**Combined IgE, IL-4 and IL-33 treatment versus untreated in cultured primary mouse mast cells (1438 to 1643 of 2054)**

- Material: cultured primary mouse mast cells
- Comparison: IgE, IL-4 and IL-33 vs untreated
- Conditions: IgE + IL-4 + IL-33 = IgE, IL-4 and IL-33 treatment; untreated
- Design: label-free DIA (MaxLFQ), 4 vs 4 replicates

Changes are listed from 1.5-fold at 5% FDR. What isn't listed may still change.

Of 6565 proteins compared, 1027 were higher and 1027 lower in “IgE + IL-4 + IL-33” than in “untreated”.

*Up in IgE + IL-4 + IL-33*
{"Gene": "Rabggta", "Accession": "Q9JHK4", "Fold change": "1.7×", "Replicates agreeing": "4/4"}
{"Gene": "Bag2", "Accession": "Q91YN9", "Fold change": "1.7×", "Replicates agreeing": "4/4"}
{"Gene": "Capza1", "Accession": "P47753", "Fold change": "1.7×", "Replicates agreeing": "4/4"}
{"Gene": "Mcpt2", "Accession": "P15119", "Fold change": "1.7×", "Replicates agreeing": "4/4"}
{"Gene": "L1cam", "Accession": "P11627", "Fold change": "1.7×", "Replicates agreeing": "4/4"}
{"Gene": "Ap2a2", "Accession": "P17427", "Fold change": "1.7×", "Replicates agreeing": "4/4"}
{"Gene": "Ptprcap", "Accession": "Q64697", "Fold change": "1.7×", "Replicates agreeing": "4/4"}
{"Gene": "Rpl23a", "Accession": "P62751", "Fold change": "1.7×", "Replicates agreeing": "4/4"}
{"Gene": "Pgd", "Accession": "Q9DCD0", "Fold change": "1.7×", "Replicates agreeing": "4/4"}
{"Gene": "Hmgcs1", "Accession": "Q8JZK9", "Fold change": "1.7×", "Replicates agreeing": "4/4"}
{"Gene": "Dcun1d1", "Accession": "Q9QZ73", "Fold change": "1.7×", "Replicates agreeing": "4/4"}
{"Gene": "Sgsh", "Accession": "Q9EQ08", "Fold change": "1.7×", "Replicates agreeing": "4/4"}
{"Gene": "Ddc", "Accession": "O88533", "Fold change": "1.7×", "Replicates agreeing": "4/4"}
{"Gene": "Tiprl", "Accession": "Q8BH58", "Fold change": "1.7×", "Replicates agreeing": "4/4"}
{"Gene": "Skap1", "Accession": "Q3UUV5", "Fold change": "1.7×", "Replicates agreeing": "4/4"}
{"Gene": "Tmem167a", "Accession": "Q9CR64", "Fold change": "1.7×", "Replicates agreeing": "4/4"}
{"Gene": "Junb", "Accession": "P09450", "Fold change": "1.7×", "Replicates agreeing": "4/4"}
{"Gene": "Gm50478", "Accession": "A0A494BB10", "Fold change": "1.7×", "Replicates agreeing": "4/4"}
{"Gene": "Timm8a1", "Accession": "Q9WVA2", "Fold change": "1.7×", "Replicates agreeing": "4/4"}
{"Gene": "Impa1", "Accession": "O55023", "Fold change": "1.7×", "Replicates agreeing": "4/4"}
{"Gene": "Psmd4", "Accession": "O35226", "Fold change": "1.7×", "Replicates agreeing": "4/4"}
{"Gene": "Cttn", "Accession": "Q60598", "Fold change": "1.7×", "Replicates agreeing": "4/4"}
{"Gene": "Lpxn", "Accession": "Q99N69", "Fold change": "1.7×", "Replicates agreeing": "4/4"}
{"Gene": "Fam117b", "Accession": "Q3U3E2", "Fold change": "1.7×", "Replicates agreeing": "4/4"}
{"Gene": "Plekha1", "Accession": "Q8BUL6", "Fold change": "1.7×", "Replicates agreeing": "4/4"}
{"Gene": "Psmb3", "Accession": "Q9R1P1", "Fold change": "1.7×", "Replicates agreeing": "4/4"}
{"Gene": "Tbcel", "Accession": "Q8C5W3", "Fold change": "1.7×", "Replicates agreeing": "4/4"}
{"Gene": "Cracd", "Accession": "Q5PR69", "Fold change": "1.7×", "Replicates agreeing": "4/4"}
{"Gene": "Phpt1", "Accession": "Q9DAK9", "Fold change": "1.7×", "Replicates agreeing": "4/4"}
{"Gene": "Acta1", "Accession": "P68134", "Fold change": "1.7×", "Replicates agreeing": "4/4"}
{"Gene": "Rpl13a", "Accession": "P19253", "Fold change": "1.7×", "Replicates agreeing": "4/4"}
{"Gene": "Vdac2", "Accession": "Q60930", "Fold change": "1.6×", "Replicates agreeing": "4/4"}
{"Gene": "Snx5", "Accession": "Q9D8U8", "Fold change": "1.6×", "Replicates agreeing": "4/4"}
{"Gene": "Egr3", "Accession": "P43300", "Fold change": "1.6×", "Replicates agreeing": "4/4"}
{"Gene": "Tex264", "Accession": "E9Q137", "Fold change": "1.6×", "Replicates agreeing": "4/4"}
{"Gene": "Arfgap2", "Accession": "Q99K28", "Fold change": "1.6×", "Replicates agreeing": "4/4"}
{"Gene": "Vapa", "Accession": "Q9WV55", "Fold change": "1.6×", "Replicates agreeing": "4/4"}
{"Gene": "Tax1bp3", "Accession": "Q9DBG9", "Fold change": "1.6×", "Replicates agreeing": "4/4"}
{"Gene": "Rilpl2", "Accession": "Q99LE1", "Fold change": "1.6×", "Replicates agreeing": "4/4"}
{"Gene": "Rps2", "Accession": "P25444", "Fold change": "1.6×", "Replicates agreeing": "4/4"}
{"Gene": "Capzb", "Accession": "P47757", "Fold change": "1.6×", "Replicates agreeing": "4/4"}
{"Gene": "Aak1", "Accession": "A0A571BEI2", "Fold change": "1.6×", "Replicates agreeing": "4/4"}
{"Gene": "Arsa", "Accession": "P50428", "Fold change": "1.6×", "Replicates agreeing": "4/4"}
{"Gene": "Tmem184b", "Accession": "Q8BG09", "Fold change": "1.6×", "Replicates agreeing": "4/4"}
{"Gene": "Snu13", "Accession": "Q9D0T1", "Fold change": "1.6×", "Replicates agreeing": "4/4"}
{"Gene": "Ripk2", "Accession": "P58801", "Fold change": "1.6×", "Replicates agreeing": "4/4"}
{"Gene": "Slc31a1", "Accession": "Q8K211", "Fold change": "1.6×", "Replicates agreeing": "4/4"}
{"Gene": "Tap1", "Accession": "P21958", "Fold change": "1.6×", "Replicates agreeing": "4/4"}
{"Gene": "Gna14", "Accession": "P30677", "Fold change": "1.6×", "Replicates agreeing": "4/4"}
{"Gene": "Mdp1", "Accession": "Q9D967", "Fold change": "1.6×", "Replicates agreeing": "4/4"}
{"Gene": "Prdx2", "Accession": "Q61171", "Fold change": "1.6×", "Replicates agreeing": "4/4"}
{"Gene": "Tmco1", "Accession": "Q921L3", "Fold change": "1.6×", "Replicates agreeing": "4/4"}
{"Gene": "Ddhd2", "Accession": "Q80Y98", "Fold change": "1.6×", "Replicates agreeing": "4/4"}
{"Gene": "Slc30a5", "Accession": "Q8R4H9", "Fold change": "1.6×", "Replicates agreeing": "4/4"}
{"Gene": "Nek7", "Accession": "Q9ES74", "Fold change": "1.6×", "Replicates agreeing": "4/4"}
{"Gene": "Manf", "Accession": "Q9CXI5", "Fold change": "1.6×", "Replicates agreeing": "4/4"}
{"Gene": "Cbr1", "Accession": "P48758", "Fold change": "1.6×", "Replicates agreeing": "4/4"}
{"Gene": "Borcs8", "Accession": "Q9D6Y4", "Fold change": "1.6×", "Replicates agreeing": "4/4"}
{"Gene": "Uap1", "Accession": "Q91YN5", "Fold change": "1.6×", "Replicates agreeing": "4/4"}
{"Gene": "Apoo", "Accession": "Q9DCZ4", "Fold change": "1.6×", "Replicates agreeing": "4/4"}
{"Gene": "Shroom4", "Accession": "Q1W617", "Fold change": "1.6×", "Replicates agreeing": "4/4"}
{"Gene": "Cant1", "Accession": "Q8VCF1", "Fold change": "1.6×", "Replicates agreeing": "4/4"}
{"Gene": "Tmx2", "Accession": "Q9D710", "Fold change": "1.6×", "Replicates agreeing": "4/4"}
{"Gene": "Ptpn18", "Accession": "Q61152", "Fold change": "1.6×", "Replicates agreeing": "4/4"}
{"Gene": "Cd244", "Accession": "Q07763", "Fold change": "1.6×", "Replicates agreeing": "4/4"}
{"Gene": "Acss2", "Accession": "Q9QXG4", "Fold change": "1.6×", "Replicates agreeing": "4/4"}
{"Gene": "Amdhd2", "Accession": "Q8JZV7", "Fold change": "1.6×", "Replicates agreeing": "4/4"}
{"Gene": "Ptp4a1", "Accession": "Q63739", "Fold change": "1.6×", "Replicates agreeing": "4/4"}
{"Gene": "Gsn", "Accession": "P13020", "Fold change": "1.6×", "Replicates agreeing": "4/4"}
{"Gene": "Cmpk1", "Accession": "Q9DBP5", "Fold change": "1.6×", "Replicates agreeing": "4/4"}
{"Gene": "Rer1", "Accession": "Q9CQU3", "Fold change": "1.6×", "Replicates agreeing": "4/4"}
{"Gene": "Rps14", "Accession": "P62264", "Fold change": "1.6×", "Replicates agreeing": "4/4"}
{"Gene": "Ifih1", "Accession": "Q8R5F7", "Fold change": "1.6×", "Replicates agreeing": "4/4"}
{"Gene": "Kras", "Accession": "P32883", "Fold change": "1.6×", "Replicates agreeing": "4/4"}
{"Gene": "Cfap418", "Accession": "Q3UJP5", "Fold change": "1.6×", "Replicates agreeing": "4/4"}
{"Gene": "Nucb2", "Accession": "P81117", "Fold change": "1.6×", "Replicates agreeing": "4/4"}
{"Gene": "Ncoa4", "Accession": "Q5U4H9", "Fold change": "1.6×", "Replicates agreeing": "4/4"}
{"Gene": "Tbc1d20", "Accession": "Q9D9I4", "Fold change": "1.6×", "Replicates agreeing": "4/4"}
{"Gene": "Nubp1", "Accession": "Q9R060", "Fold change": "1.6×", "Replicates agreeing": "4/4"}
{"Gene": "Ap1g1", "Accession": "P22892", "Fold change": "1.6×", "Replicates agreeing": "4/4"}
{"Gene": "Piezo1", "Accession": "E2JF22", "Fold change": "1.6×", "Replicates agreeing": "4/4"}
{"Gene": "Ubl3", "Accession": "Q9Z2M6", "Fold change": "1.6×", "Replicates agreeing": "4/4"}
{"Gene": "Ppt2", "Accession": "O35448", "Fold change": "1.6×", "Replicates agreeing": "4/4"}
{"Gene": "Ctbs", "Accession": "Q8R242", "Fold change": "1.6×", "Replicates agreeing": "4/4"}
{"Gene": "Hexa", "Accession": "P29416", "Fold change": "1.6×", "Replicates agreeing": "4/4"}
{"Gene": "Plekhb2", "Accession": "Q9QZC7", "Fold change": "1.6×", "Replicates agreeing": "4/4"}
{"Gene": "Araf", "Accession": "P04627", "Fold change": "1.6×", "Replicates agreeing": "4/4"}
{"Gene": "Vamp7", "Accession": "P70280", "Fold change": "1.6×", "Replicates agreeing": "4/4"}
{"Gene": "Acy1", "Accession": "Q99JW2", "Fold change": "1.6×", "Replicates agreeing": "4/4"}
{"Gene": "Bcap29", "Accession": "Q61334", "Fold change": "1.6×", "Replicates agreeing": "4/4"}
{"Gene": "Seh1l", "Accession": "Q8R2U0", "Fold change": "1.6×", "Replicates agreeing": "4/4"}
{"Gene": "Nceh1", "Accession": "Q8BLF1", "Fold change": "1.6×", "Replicates agreeing": "4/4"}
{"Gene": "Zng1", "Accession": "Q8VEH6", "Fold change": "1.6×", "Replicates agreeing": "4/4"}
{"Gene": "Itgb7", "Accession": "P26011", "Fold change": "1.6×", "Replicates agreeing": "4/4"}
{"Gene": "Rab4b", "Accession": "Q91ZR1", "Fold change": "1.6×", "Replicates agreeing": "4/4"}
{"Gene": "Atox1", "Accession": "O08997", "Fold change": "1.6×", "Replicates agreeing": "4/4"}
{"Gene": "Slc7a5", "Accession": "Q9Z127", "Fold change": "1.6×", "Replicates agreeing": "4/4"}
{"Gene": "Cltc", "Accession": "Q68FD5", "Fold change": "1.6×", "Replicates agreeing": "4/4"}
{"Gene": "Lclat1", "Accession": "Q3UN02", "Fold change": "1.6×", "Replicates agreeing": "4/4"}
{"Gene": "Glcci1", "Accession": "Q8K3I9", "Fold change": "1.6×", "Replicates agreeing": "4/4"}
{"Gene": "Q9CRC3", "Accession": "Q9CRC3", "Fold change": "1.6×", "Replicates agreeing": "4/4"}
{"Gene": "Psma6", "Accession": "Q9QUM9", "Fold change": "1.6×", "Replicates agreeing": "4/4"}
{"Gene": "Sting1", "Accession": "Q3TBT3", "Fold change": "1.6×", "Replicates agreeing": "4/4"}

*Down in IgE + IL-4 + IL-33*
{"Gene": "Plekhh2", "Accession": "Q8C115", "Fold change": "1.7×", "Replicates agreeing": "4/4"}
{"Gene": "Mdc1", "Accession": "Q5PSV9", "Fold change": "1.7×", "Replicates agreeing": "4/4"}
{"Gene": "Nup35", "Accession": "Q8R4R6", "Fold change": "1.7×", "Replicates agreeing": "4/4"}
{"Gene": "Acaa2", "Accession": "Q8BWT1", "Fold change": "1.7×", "Replicates agreeing": "4/4"}
{"Gene": "Smc4", "Accession": "Q8CG47", "Fold change": "1.7×", "Replicates agreeing": "4/4"}
{"Gene": "Mrpl24", "Accession": "Q9CQ06", "Fold change": "1.7×", "Replicates agreeing": "4/4"}
{"Gene": "Zmat2", "Accession": "Q9CPW7", "Fold change": "1.7×", "Replicates agreeing": "4/4"}
{"Gene": "Ndc1", "Accession": "Q8VCB1", "Fold change": "1.7×", "Replicates agreeing": "4/4"}
{"Gene": "Phf2", "Accession": "Q9WTU0", "Fold change": "1.7×", "Replicates agreeing": "4/4"}
{"Gene": "Uhrf2", "Accession": "Q7TMI3", "Fold change": "1.7×", "Replicates agreeing": "4/4"}
{"Gene": "Lsm14b", "Accession": "Q8CGC4", "Fold change": "1.7×", "Replicates agreeing": "4/4"}
{"Gene": "Plcl2", "Accession": "Q8K394", "Fold change": "1.7×", "Replicates agreeing": "4/4"}
{"Gene": "Mrpl1", "Accession": "Q99N96", "Fold change": "1.7×", "Replicates agreeing": "4/4"}
{"Gene": "Mrpl10", "Accession": "Q3TBW2", "Fold change": "1.7×", "Replicates agreeing": "4/4"}
{"Gene": "Utp18", "Accession": "Q5SSI6", "Fold change": "1.7×", "Replicates agreeing": "4/4"}
{"Gene": "Arid1a", "Accession": "A2BH40", "Fold change": "1.7×", "Replicates agreeing": "4/4"}
{"Gene": "Zfp646", "Accession": "Q6NV66", "Fold change": "1.7×", "Replicates agreeing": "4/4"}
{"Gene": "Plau", "Accession": "P06869", "Fold change": "1.7×", "Replicates agreeing": "4/4"}
{"Gene": "Zmat3", "Accession": "O54836", "Fold change": "1.7×", "Replicates agreeing": "4/4"}
{"Gene": "L3mbtl3", "Accession": "Q8BLB7", "Fold change": "1.7×", "Replicates agreeing": "4/4"}
{"Gene": "Fn3krp", "Accession": "Q8K274", "Fold change": "1.7×", "Replicates agreeing": "4/4"}
{"Gene": "Gemin2", "Accession": "Q9CQQ4", "Fold change": "1.7×", "Replicates agreeing": "4/4"}
{"Gene": "Rnf20", "Accession": "Q5DTM8", "Fold change": "1.7×", "Replicates agreeing": "4/4"}
{"Gene": "Sf3a1", "Accession": "Q8K4Z5", "Fold change": "1.7×", "Replicates agreeing": "4/4"}
{"Gene": "Rps6ka5", "Accession": "Q8C050", "Fold change": "1.7×", "Replicates agreeing": "4/4"}
{"Gene": "Anks3", "Accession": "Q9CZK6", "Fold change": "1.7×", "Replicates agreeing": "4/4"}
{"Gene": "Mybbp1a", "Accession": "Q7TPV4", "Fold change": "1.7×", "Replicates agreeing": "4/4"}
{"Gene": "Coq8b", "Accession": "Q566J8", "Fold change": "1.7×", "Replicates agreeing": "4/4"}
{"Gene": "Eef2k", "Accession": "O08796", "Fold change": "1.7×", "Replicates agreeing": "4/4"}
{"Gene": "Tbc1d8", "Accession": "Q9Z1A9", "Fold change": "1.7×", "Replicates agreeing": "2/2"}
{"Gene": "Ints1", "Accession": "Q6P4S8", "Fold change": "1.7×", "Replicates agreeing": "4/4"}
{"Gene": "Cd86", "Accession": "P42082", "Fold change": "1.7×", "Replicates agreeing": "3/3"}
{"Gene": "8030462N17Rik", "Accession": "Q0VAW6", "Fold change": "1.7×", "Replicates agreeing": "4/4"}
{"Gene": "Bod1l", "Accession": "E9Q6J5", "Fold change": "1.7×", "Replicates agreeing": "4/4"}
{"Gene": "Mapk8", "Accession": "Q91Y86", "Fold change": "1.7×", "Replicates agreeing": "4/4"}
{"Gene": "Trit1", "Accession": "Q80UN9", "Fold change": "1.7×", "Replicates agreeing": "4/4"}
{"Gene": "Dcaf10", "Accession": "A2AKB9", "Fold change": "1.7×", "Replicates agreeing": "4/4"}
{"Gene": "Inpp5e", "Accession": "Q9JII1", "Fold change": "1.7×", "Replicates agreeing": "3/3"}
{"Gene": "Setd2", "Accession": "E9Q5F9", "Fold change": "1.7×", "Replicates agreeing": "4/4"}
{"Gene": "Gatad2b", "Accession": "Q8VHR5", "Fold change": "1.7×", "Replicates agreeing": "4/4"}
{"Gene": "Dnmbp", "Accession": "Q6TXD4", "Fold change": "1.7×", "Replicates agreeing": "4/4"}
{"Gene": "Fbxo30", "Accession": "Q8BJL1", "Fold change": "1.7×", "Replicates agreeing": "4/4"}
{"Gene": "Spty2d1", "Accession": "Q68FG3", "Fold change": "1.7×", "Replicates agreeing": "4/4"}
{"Gene": "Alpk2", "Accession": "Q91ZB0", "Fold change": "1.7×", "Replicates agreeing": "2/2"}
{"Gene": "Zscan21", "Accession": "Q07231", "Fold change": "1.7×", "Replicates agreeing": "4/4"}
{"Gene": "Rai1", "Accession": "Q61818", "Fold change": "1.7×", "Replicates agreeing": "4/4"}
{"Gene": "Gins2", "Accession": "Q9D600", "Fold change": "1.7×", "Replicates agreeing": "4/4"}
{"Gene": "Cox16", "Accession": "Q9CR63", "Fold change": "1.7×", "Replicates agreeing": "4/4"}
{"Gene": "Kdm1b", "Accession": "Q8CIG3", "Fold change": "1.7×", "Replicates agreeing": "4/4"}
{"Gene": "Rfc1", "Accession": "P35601", "Fold change": "1.7×", "Replicates agreeing": "4/4"}
{"Gene": "Tcf20", "Accession": "Q9EPQ8", "Fold change": "1.7×", "Replicates agreeing": "4/4"}
{"Gene": "3110082I17Rik", "Accession": "A0A0G2JEY4", "Fold change": "1.7×", "Replicates agreeing": "4/4"}
{"Gene": "Utp6", "Accession": "Q8VCY6", "Fold change": "1.7×", "Replicates agreeing": "4/4"}
{"Gene": "Pbx3", "Accession": "O35317", "Fold change": "1.7×", "Replicates agreeing": "4/4"}
{"Gene": "Ubr3", "Accession": "Q5U430", "Fold change": "1.7×", "Replicates agreeing": "4/4"}
{"Gene": "Ddx55", "Accession": "Q6ZPL9", "Fold change": "1.7×", "Replicates agreeing": "4/4"}
{"Gene": "Polr2d", "Accession": "Q9D7M8", "Fold change": "1.7×", "Replicates agreeing": "4/4"}
{"Gene": "Polr2a", "Accession": "P08775", "Fold change": "1.7×", "Replicates agreeing": "4/4"}
{"Gene": "Hivep2", "Accession": "Q3UHF7", "Fold change": "1.7×", "Replicates agreeing": "4/4"}
{"Gene": "Ecd", "Accession": "Q9CS74", "Fold change": "1.7×", "Replicates agreeing": "4/4"}
{"Gene": "Prcc", "Accession": "Q9EQC8", "Fold change": "1.7×", "Replicates agreeing": "4/4"}
{"Gene": "Polr1h", "Accession": "Q791N7", "Fold change": "1.7×", "Replicates agreeing": "4/4"}
{"Gene": "Fam107b", "Accession": "Q3TGF2", "Fold change": "1.7×", "Replicates agreeing": "4/4"}
{"Gene": "Xab2", "Accession": "Q9DCD2", "Fold change": "1.7×", "Replicates agreeing": "4/4"}
{"Gene": "Noc2l", "Accession": "Q9WV70", "Fold change": "1.7×", "Replicates agreeing": "4/4"}
{"Gene": "Llgl1", "Accession": "Q80Y17", "Fold change": "1.7×", "Replicates agreeing": "4/4"}
{"Gene": "Hip1r", "Accession": "Q9JKY5", "Fold change": "1.7×", "Replicates agreeing": "4/4"}
{"Gene": "Hunk", "Accession": "O88866", "Fold change": "1.7×", "Replicates agreeing": "3/3"}
{"Gene": "Shisa2", "Accession": "Q8QZV2", "Fold change": "1.7×", "Replicates agreeing": "4/4"}
{"Gene": "Nr2c1", "Accession": "Q505F1", "Fold change": "1.7×", "Replicates agreeing": "3/3"}
{"Gene": "Zw10", "Accession": "O54692", "Fold change": "1.7×", "Replicates agreeing": "4/4"}
{"Gene": "Mlh1", "Accession": "Q9JK91", "Fold change": "1.7×", "Replicates agreeing": "3/3"}
{"Gene": "Lig3", "Accession": "P97386", "Fold change": "1.7×", "Replicates agreeing": "4/4"}
{"Gene": "Rprd2", "Accession": "Q6NXI6", "Fold change": "1.7×", "Replicates agreeing": "4/4"}
{"Gene": "Sf3b6", "Accession": "P59708", "Fold change": "1.7×", "Replicates agreeing": "4/4"}
{"Gene": "Dhx16", "Accession": "G3X8X0", "Fold change": "1.7×", "Replicates agreeing": "4/4"}
{"Gene": "Znf593", "Accession": "Q9DB42", "Fold change": "1.7×", "Replicates agreeing": "4/4"}
{"Gene": "Orc1", "Accession": "Q9Z1N2", "Fold change": "1.7×", "Replicates agreeing": "2/2"}
{"Gene": "Gon4l", "Accession": "Q9DB00", "Fold change": "1.6×", "Replicates agreeing": "4/4"}
{"Gene": "Gtf2i", "Accession": "Q9ESZ8", "Fold change": "1.6×", "Replicates agreeing": "4/4"}
{"Gene": "Snx9", "Accession": "Q91VH2", "Fold change": "1.6×", "Replicates agreeing": "4/4"}
{"Gene": "Tanc1", "Accession": "Q0VGY8", "Fold change": "1.6×", "Replicates agreeing": "4/4"}
{"Gene": "H1-2", "Accession": "P15864", "Fold change": "1.6×", "Replicates agreeing": "4/4"}
{"Gene": "Telo2", "Accession": "Q9DC40", "Fold change": "1.6×", "Replicates agreeing": "4/4"}
{"Gene": "Spata13", "Accession": "Q5DU57", "Fold change": "1.6×", "Replicates agreeing": "4/4"}
{"Gene": "Ltn1", "Accession": "Q6A009", "Fold change": "1.6×", "Replicates agreeing": "4/4"}
{"Gene": "Brd2", "Accession": "Q7JJ13", "Fold change": "1.6×", "Replicates agreeing": "4/4"}
{"Gene": "Cdk2", "Accession": "P97377", "Fold change": "1.6×", "Replicates agreeing": "4/4"}
{"Gene": "Nono", "Accession": "Q99K48", "Fold change": "1.6×", "Replicates agreeing": "4/4"}
{"Gene": "Etfb", "Accession": "Q9DCW4", "Fold change": "1.6×", "Replicates agreeing": "4/4"}
{"Gene": "Tcf12", "Accession": "Q61286", "Fold change": "1.6×", "Replicates agreeing": "4/4"}
{"Gene": "Zmynd8", "Accession": "A2A483", "Fold change": "1.6×", "Replicates agreeing": "4/4"}
{"Gene": "Ski", "Accession": "Q60698", "Fold change": "1.6×", "Replicates agreeing": "4/4"}
{"Gene": "Skt", "Accession": "A2AQ25", "Fold change": "1.6×", "Replicates agreeing": "4/4"}
{"Gene": "Ep400", "Accession": "Q8CHI8", "Fold change": "1.6×", "Replicates agreeing": "4/4"}
{"Gene": "Sf3b1", "Accession": "Q99NB9", "Fold change": "1.6×", "Replicates agreeing": "4/4"}
{"Gene": "Chd8", "Accession": "Q09XV5", "Fold change": "1.6×", "Replicates agreeing": "4/4"}
{"Gene": "Tasor", "Accession": "Q69ZR9", "Fold change": "1.6×", "Replicates agreeing": "4/4"}
{"Gene": "Lpcat1", "Accession": "Q3TFD2", "Fold change": "1.6×", "Replicates agreeing": "4/4"}
{"Gene": "Ogfod1", "Accession": "Q3U0K8", "Fold change": "1.6×", "Replicates agreeing": "4/4"}
{"Gene": "Cep250", "Accession": "Q60952", "Fold change": "1.6×", "Replicates agreeing": "4/4"}
{"Gene": "Dstyk", "Accession": "Q6XUX1", "Fold change": "1.6×", "Replicates agreeing": "4/4"}
{"Gene": "Scnm1", "Accession": "Q8K136", "Fold change": "1.6×", "Replicates agreeing": "4/4"}